Title: EBP – EBP cholestenol delta-isomerase in Sus scrofa

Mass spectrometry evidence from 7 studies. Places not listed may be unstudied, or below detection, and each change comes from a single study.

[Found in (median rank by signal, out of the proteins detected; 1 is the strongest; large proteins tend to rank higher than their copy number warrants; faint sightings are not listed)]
• liver	#580 of 1900 (1 study)
• pituitary gland	#2300 of 6400 (1 study)
• pancreatic ductal organoids	#2600 of 8300 (1 study)
• caudate nucleus	#2400 of 5100 (1 study)
• granulosa cells	#2100 of 3100 (1 study)
• anterior pituitary cells	#3900 of 6400 (1 study)

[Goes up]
• 240 days vs 60 days of age [backfat of Ningxiang barrow pigs]: 1.7× (n=3)